# Mthfd2 methenyltetrahydrofolate cyclohydrolase in Rattus norvegicus [D4A1Y5]

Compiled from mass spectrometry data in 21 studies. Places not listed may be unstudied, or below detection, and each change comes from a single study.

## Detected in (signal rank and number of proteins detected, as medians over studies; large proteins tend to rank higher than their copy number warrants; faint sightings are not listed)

RCS cells  no. 580 of 3400 (1 study)
INS-1 cells  no. 780 of 5000 (1 study)
primitive heart tube  no. 1700 of 7100 (1 study)
NR8383 cells  no. 1600 of 6000 (1 study)
heart primordium  no. 1800 of 7200 (1 study)
atrial cardiomyocytes  no. 1500 of 4400 (1 study)
astrocytes  no. 1400 of 3700 (1 study)
cardiomyocytes  no. 1500 of 4000 (3 studies, 1500 to 2200)
INS-1E cells  no. 2400 of 10000 (1 study)
cardiac fibroblasts  no. 1400 of 2800 (1 study)
R28 cells  no. 2100 of 4200 (1 study)
Sertoli cells  no. 2300 of 4400 (1 study)
bone marrow mesenchymal stromal cells  no. 3000 of 7300 (1 study)
submandibular gland  no. 2600 of 4700 (1 study)
PC12 cells  no. 2400 of 3900 (1 study)
thymus  no. 2500 of 3800 (1 study)

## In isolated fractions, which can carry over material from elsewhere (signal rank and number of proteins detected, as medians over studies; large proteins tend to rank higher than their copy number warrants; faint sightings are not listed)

INS-1E cells, membranes  no. 1600 of 9300 (1 study)

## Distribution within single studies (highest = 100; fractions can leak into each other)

tumor cell spheroids 100, angiotumoroids 83, microvascular fragment spheroids 42
fractions of INS-1E cells: membranes 100, whole 60, nucleus 14

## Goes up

angiotumoroid (tumor cells plus microvascular fragments) vs microvascular fragment spheroid [angiotumoroids of primary rat breast tumor cells co-cultured with adipose-derived microvascular fragments in low-attachment culture vs spheroids of rat adipose-derived microvascular fragments grown in low-attachment culture]: 2x (n=4)
bile acid diet (1% w/w, 10 days) vs control diet [colonic epithelial cells isolated from male Wistar Munich rats]: 1.5x (n=5)
3 h after oleic acid vs before treatment [lung tissue of rats]: 1.6x (n=3)
6 h after oleic acid vs before treatment [lung tissue of rats]: 1.8x (n=3)
24 h after oleic acid vs before treatment [lung tissue of rats]: 1.6x (n=3)
iE-DAP (24 h) vs untreated [rat alveolar macrophage NR8383 cells]: 1.9x (n=4)

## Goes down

3 days of differentiation vs undifferentiated myoblasts [membrane-enriched fraction of rat L6 myoblast cell line differentiated into myotubes]: 1.3x (n=3)
3D spheroid culture vs 2D monolayer culture [primary cells from DMBA-induced mammary tumours of female Wistar rats, expanded in culture]: 1.7x (n=5)

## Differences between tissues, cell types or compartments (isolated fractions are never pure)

nucleus vs total lysate [Rattus norvegicus INS-1E cells]: 4.4x lower (n=3)